CAPN2 (Calpain-2 catalytic subunit), Macaca fascicularis [Q9GLG1]

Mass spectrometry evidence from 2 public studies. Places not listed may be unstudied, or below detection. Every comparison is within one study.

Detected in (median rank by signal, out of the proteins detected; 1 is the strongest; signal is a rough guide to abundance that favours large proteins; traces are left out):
- spinal cord; #260 of 5200 (1 study)
- cerebral cortex; #1100 of 5300 (1 study)
- liver; #2300 of 4300 (1 study)